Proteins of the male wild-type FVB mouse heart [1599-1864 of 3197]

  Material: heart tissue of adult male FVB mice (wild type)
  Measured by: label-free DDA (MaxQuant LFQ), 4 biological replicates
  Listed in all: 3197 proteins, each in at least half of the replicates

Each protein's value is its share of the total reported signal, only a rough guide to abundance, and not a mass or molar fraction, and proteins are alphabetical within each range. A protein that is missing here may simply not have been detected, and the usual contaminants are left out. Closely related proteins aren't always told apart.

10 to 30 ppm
  Protein ABHD18 (Abhd18)
  ATP-citrate synthase (Acly)
  Peroxisomal acyl-coenzyme A oxidase 3 (Acox3)
  Long-chain-fatty-acid--CoA ligase 6 (Acsl6)
  Actin-like protein 6A (Actl6a)
  Actin-related protein 10 (Actr10)
  Beta-centractin (Actr1b)
  Acylphosphatase-1 (Acyp1)
  Gamma-adducin (Add3)
  ATPase family gene 2 protein homolog A (Afg2a)
  Arf-GAP domain and FG repeat-containing protein 1 (Agfg1)
  Aminoacyl tRNA synthase complex-interacting multifunctional protein 2 (Aimp2)
  Aldo-keto reductase family 1 member B7 (Akr1b7)
  Alkaline phosphatase, tissue-nonspecific isozyme (Alpl)
  Ankyrin repeat and SAM domain-containing protein 1A (Anks1a)
  Acidic leucine-rich nuclear phosphoprotein 32 family member E (Anp32e)
  Acylamino-acid-releasing enzyme (Apeh)
  DNA repair nuclease/redox regulator APEX1 (Apex1)
  Coatomer subunit delta (Arcn1)
  Rho guanine nucleotide exchange factor 10-like protein (Arhgef10l)
  Atlastin-2 (Atl2)
  Ataxin-2 (Atxn2)
  Mitochondrial chaperone BCS1 (Bcs1l)
  Bleomycin hydrolase (Blmh)
  BolA-like protein 1 (Bola1)
  Transcription factor BTF3 (Btf3)
  Butyrophilin-like protein 9 (Btnl9)
  Complement C1q and tumor necrosis factor-related protein 9 (C1qtnf9)
  Carbonic anhydrase 1 (Ca1)
  Voltage-dependent L-type calcium channel subunit alpha-1C (Cacna1c)
  Calcyclin-binding protein (Cacybp)
  Macrophage-capping protein (Capg)
  F-actin-capping protein subunit alpha-1 (Capza1)
  Chromobox protein homolog 3 (Cbx3)
  OX-2 membrane glycoprotein (Cd200)
  CD81 antigen (Cd81)
  Phosphatidate cytidylyltransferase 2 (Cds2)
  CUGBP Elav-like family member 2 (Celf2)
  Chloride intracellular channel protein 5 (Clic5)
  Clathrin interactor 1 (Clint1)
  Calponin-1 (Cnn1)
  Calponin-2 (Cnn2)
  COMM domain-containing protein 9 (Commd9)
  COP9 signalosome complex subunit 5 (Cops5)
  COP9 signalosome complex subunit 6 (Cops6)
  COP9 signalosome complex subunit 8 (Cops8)
  Coatomer subunit zeta-1 (Copz1)
  Ubiquinone biosynthesis protein COQ4 homolog, mitochondrial (Coq4)
  Coronin-1B (Coro1b)
  Cytochrome c oxidase subunit 6A1, mitochondrial (Cox6a1)
  Copine-1 (Cpne1)
  Adapter molecule crk (Crk)
  Crk-like protein (Crkl)
  Cold shock domain-containing protein E1 (Csde1)
  C-terminal-binding protein 1 (Ctbp1)
  Cullin-3 (Cul3)
  Cullin-4A (Cul4a)
  Cytoplasmic FMR1-interacting protein 1 (Cyfip1)
  Disabled homolog 2 (Dab2)
  DAZ-associated protein 1 (Dazap1)
  Drebrin-like protein (Dbnl)
  Dephospho-CoA kinase domain-containing protein (Dcakd)
  ATP-dependent RNA helicase DDX19A (Ddx19a)
  Probable ATP-dependent RNA helicase DDX6 (Ddx6)
  Density-regulated protein (Denr)
  Trans-1,2-dihydrobenzene-1,2-diol dehydrogenase (Dhdh)
  Dehydrogenase/reductase SDR family member 11 (Dhrs11)
  Cytoplasmic dynein 1 light intermediate chain 2 (Dync1li2)
  EGF-containing fibulin-like extracellular matrix protein 1 (Efemp1)
  EF-hand domain-containing protein D2 (Efhd2)
  Protein EFR3 homolog A (Efr3a)
  Peroxisomal bifunctional enzyme (Ehhadh)
  Eukaryotic translation initiation factor 2 subunit 2 (Eif2s2)
  ER membrane protein complex subunit 2 (Emc2)
  Alpha-endosulfine (Ensa)
  Ectonucleoside triphosphate diphosphohydrolase 2 (Entpd2)
  Protein 4.1 (Epb41)
  Endoplasmic reticulum aminopeptidase 1 (Erap1)
  Endothelial cell-selective adhesion molecule (Esam)
  Eukaryotic peptide chain release factor subunit 1 (Etf1)
  Coagulation factor XIII A chain (F13a1)
  Ferredoxin-2, mitochondrial (Fdx2)
  Fetuin-B (Fetub)
  Peptidyl-prolyl cis-trans isomerase FKBP8 (Fkbp8)
  Flotillin-1 (Flot1)
  Dimethylaniline monooxygenase [N-oxide-forming] 2 (Fmo2)
  Large ribosomal subunit protein mL64 (Gadd45gip1)
  Galactose-1-phosphate uridylyltransferase (Galt)
  Glutamyl-tRNA(Gln) amidotransferase subunit B, mitochondrial (Gatb)
  2-amino-3-ketobutyrate coenzyme A ligase, mitochondrial (Gcat)
  Guanine deaminase (Gda)
  FAD-linked sulfhydryl oxidase ALR (Gfer)
  Glutaminase kidney isoform, mitochondrial (Gls)
  Golgin subfamily A member 4 (Golga4)
  Golgi reassembly-stacking protein 2 (Gorasp2)
  Gephyrin (Gphn)
  G-protein-signaling modulator 1 (Gpsm1)
  Histone H1.1 (H1-1)
  Hepatoma-derived growth factor (Hdgf)
  Haloacid dehalogenase-like hydrolase domain-containing protein 2 (Hdhd2)
  Haloacid dehalogenase-like hydrolase domain-containing 5 (Hdhd5)
  Probable E3 ubiquitin-protein ligase HERC4 (Herc4)
  High mobility group protein HMG-I/HMG-Y (Hmga1)
  Heterogeneous nuclear ribonucleoprotein D-like (Hnrnpdl)
  Heterogeneous nuclear ribonucleoprotein U-like protein 1 (Hnrnpul1)
  Heterogeneous nuclear ribonucleoprotein U-like protein 2 (Hnrnpul2)
  Iron-sulfur cluster co-chaperone protein HscB (Hscb)
  Heat shock-related 70 kDa protein 2 (Hspa2)
  Immunoglobulin-binding protein 1 (Igbp1)
  Ig gamma-3 chain C region (Ighg3)
  Inositol monophosphatase 1 (Impa1)
  Importin-7 (Ipo7)
  Integrin beta-1-binding protein 2 (Itgb1bp2)
  Inter-alpha-trypsin inhibitor heavy chain H1 (Itih1)
  Inter-alpha-trypsin inhibitor heavy chain H2 (Itih2)
  ATP-sensitive inward rectifier potassium channel 11 (Kcnj11)
  KH domain-containing, RNA-binding, signal transduction-associated protein 1 (Khdrbs1)
  Importin subunit alpha-3 (Kpna4)
  Endoplasmic reticulum junction formation protein lunapark (Lnpk)
  Alpha-2-macroglobulin receptor-associated protein (Lrpap1)
  Leucine-rich repeat-containing protein 10 (Lrrc10)
  Leucine-rich repeat-containing protein 39 (Lrrc39)
  U6 snRNA-associated Sm-like protein LSm4 (Lsm4)
  Putative RNA-binding protein Luc7-like 2 (Luc7l2)
  Luc7-like protein 3 (Luc7l3)
  Complex III assembly factor LYRM7 (Lyrm7)
  Lysosomal alpha-mannosidase (Man2b1)
  Mesencephalic astrocyte-derived neurotrophic factor (Manf)
  Microtubule-associated protein 1 light chain 3 alpha (Map1lc3a)
  Microtubule-associated protein RP/EB family member 3 (Mapre3)
  Methionine--tRNA ligase, mitochondrial (Mars2)
  Methionine adenosyltransferase 2 subunit beta (Mat2b)
  Midasin (Mdn1)
  Large ribosomal subunit protein uL11m (Mrpl11)
  Large ribosomal subunit protein bL21m (Mrpl21)
  Large ribosomal subunit protein uL23m (Mrpl23)
  Large ribosomal subunit protein bL28m (Mrpl28)
  Large ribosomal subunit protein uL4m (Mrpl4)
  Large ribosomal subunit protein uL29m (Mrpl47)
  Large ribosomal subunit protein mL53 (Mrpl53)
  Large ribosomal subunit protein bL9m (Mrpl9)
  Small ribosomal subunit protein bS16m (Mrps16)
  Small ribosomal subunit protein mS25 (Mrps25)
  Small ribosomal subunit protein bS1m (Mrps28)
  Methionine-R-sulfoxide reductase B3, mitochondrial (Msrb3)
  S-methyl-5'-thioadenosine phosphorylase (Mtap)
  Mitochondrial amidoxime reducing component 2 (Mtarc2)
  Translation initiation factor IF-2, mitochondrial (Mtif2)
  Myotubularin (Mtm1)
  Mitochondrial transcription rescue factor 1 (Mtres1)
  Myb-binding protein 1A (Mybbp1a)
  c-Myc-binding protein (Mycbp)
  Myosin XVIIIb (Myo18b)
  NADH dehydrogenase [ubiquinone] 1 alpha subcomplex assembly factor 2 (Ndufaf2)
  NADH dehydrogenase [ubiquinone] 1 alpha subcomplex assembly factor 4 (Ndufaf4)
  Arginine-hydroxylase NDUFAF5, mitochondrial (Ndufaf5)
  Nucleoside diphosphate kinase 3 (Nme3)
  Probable aminopeptidase NPEPL1 (Npepl1)
  Nucleobindin-1 (Nucb1)
  Peroxisomal coenzyme A diphosphatase NUDT7 (Nudt7)
  Nuclear pore complex protein Nup214 (Nup214)
  Nuclear pore complex protein Nup93 (Nup93)
  Obscurin-like protein 1 (Obsl1)
  Osteoclast-stimulating factor 1 (Ostf1)
  Poly [ADP-ribose] polymerase (Parp1)
  Choline-phosphate cytidylyltransferase A (Pcyt1a)
  Programmed cell death protein 6 (Pdcd6)
  Peptide deformylase, mitochondrial (Pdf)
  Pyridoxal kinase (Pdxk)
  Peroxisomal biogenesis factor 19 (Pex19)
  Prefoldin subunit 2 (Pfdn2)
  6-phosphofructo-2-kinase/fructose-2,6-bisphosphatase 2 (Pfkfb2)
  Membrane-associated progesterone receptor component 1 (Pgrmc1)
  Phosphorylase b kinase regulatory subunit beta (Phkb)
  Pleckstrin homology-like domain family B member 1 (Phldb1)
  14 kDa phosphohistidine phosphatase (Phpt1)
  N-fatty-acyl-amino acid synthase/hydrolase PM20D1 (Pm20d1)
  Protein O-glucosyltransferase 3 (Poglut3)
  Popeye domain-containing protein 1 (Popdc1)
  RelA-associated inhibitor (Ppp1r13l)
  5'-AMP-activated protein kinase subunit gamma-1 (Prkag1)
  Proline dehydrogenase 1, mitochondrial (Prodh)
  Pre-mRNA-processing-splicing factor 8 (Prpf8)
  Proteasome subunit alpha type-3 (Psma3)
  Proteasome subunit alpha type-4 (Psma4)
  Proteasome activator complex subunit 2 (Psme2)
  Polypyrimidine tract-binding protein 1 (Ptbp1)
  Serine/threonine-protein phosphatase 2A activator (Ptpa)
  Transcriptional regulator protein Pur-beta (Purb)
  Pyrroline-5-carboxylate reductase 3 (Pycr3)
  Protein preY, mitochondrial (Pyurf)
  Ras-related protein Rab-2A (Rab2a/Rab2b)
  Ras-related protein Rab-6A (Rab6a/Rab6b)
  Geranylgeranyl transferase type-2 subunit alpha (Rabggta)
  Ran-specific GTPase-activating protein (Ranbp1)
  Ran GTPase-activating protein 1 (Rangap1)
  2-iminobutanoate/2-iminopropanoate deaminase (Rida)
  Large ribosomal subunit protein uL3 (Rpl3)
  Small ribosomal subunit protein eS10 (Rps10)
  RNA 3'-terminal phosphate cyclase (RtcA)
  Scaffold attachment factor B1 (Safb)
  Serine--tRNA ligase, cytoplasmic (Sars1)
  Protein SCO1 homolog, mitochondrial (Sco1)
  Secernin-3 (Scrn3)
  Protein SEC13 homolog (Sec13)
  Protein transport protein Sec31A (Sec31a)
  Serine hydrolase-like protein (Serhl)
  Leukocyte elastase inhibitor (Serpinb9)
  Alpha-2-antiplasmin (Serpinf2)
  Plasma protease C1 inhibitor (Serping1)
  Protein SET (Set)
  Splicing factor 3A subunit 1 (Sf3a1)
  Splicing factor 3A subunit 3 (Sf3a3)
  Splicing factor 3B subunit 1 (Sf3b1)
  NAD-dependent protein deacetylase sirtuin-2 (Sirt2)
  S-phase kinase-associated protein 1 (Skp1)
  Sickle tail protein (Skt)
  Mitochondrial glutamate carrier 1 (Slc25a22)
  Mitochondrial outer membrane protein SLC25A46 (Slc25a46)
  Anion exchange protein 3 (Slc4a3)
  Structural maintenance of chromosomes protein 1A (Smc1a)
  Synaptosomal-associated protein 23 (Snap23)
  NHP2-like protein 1 (Snu13)
  SPRY domain-containing protein 4 (Spryd4)
  Serine/arginine repetitive matrix protein 2 (Srrm2)
  Stomatin-like protein 2, mitochondrial (Stoml2)
  Syntaxin-12 (Stx12)
  SUN domain-containing protein 2 (Sun2)
  Synapsin-2 (Syn2)
  Phosphatidate cytidylyltransferase, mitochondrial (Tamm41)
  TBC1 domain family member 4 (Tbc1d4)
  Thrombospondin-1 (Thbs1)
  Fructose-2,6-bisphosphatase TIGAR (Tigar)
  Mitochondrial import inner membrane translocase subunit Tim21 (Timm21)
  Transmembrane protein 11, mitochondrial (Tmem11)
  Trimethyllysine dioxygenase, mitochondrial (Tmlhe)
  Tropomodulin-3 (Tmod3)
  Thioredoxin-related transmembrane protein 1 (Tmx1)
  Transportin-1 (Tnpo1)
  DNA topoisomerase 2-beta (Top2b)
  Tripeptidyl-peptidase 1 (Tpp1)
  Trafficking kinesin-binding protein 1 (Trak1)
  Transcription intermediary factor 1-beta (Trim28)
  Tripartite motif-containing 55 (Trim55)
  Twinfilin-2 (Twf2)
  Thioredoxin domain-containing protein 5 (Txndc5)
  Splicing factor U2AF 65 kDa subunit (U2af2)
  Uveal autoantigen with coiled-coil domains and ankyrin repeats (Uaca)
  NEDD8-activating enzyme E1 catalytic subunit (Uba3)
  Ubiquitin-associated protein 2-like (Ubap2l)
  SUMO-conjugating enzyme UBC9 (Ube2i)
  Ubiquitin-protein ligase E3A (Ube3a)
  Ubiquilin-1 (Ubqln1)
  Ubiquilin-4 (Ubqln4)
  Ubiquitin carboxyl-terminal hydrolase isozyme L1 (Uchl1)
  Regulator of nonsense transcripts 1 (Upf1)
  Vesicle transport protein USE1 (Use1)
  Ubiquitin carboxyl-terminal hydrolase 15 (Usp15)
  Vesicle-associated membrane protein 3 (Vamp3)
  Vacuolar protein sorting-associated protein 4A (Vps4a)
  Vitronectin (Vtn)
  von Willebrand factor (Vwf)
  Wolframin (Wfs1)
  Exportin-1 (Xpo1)
  Y-box-binding protein 1 (Ybx1)
  YTH domain-containing family protein 3 (Ythdf3)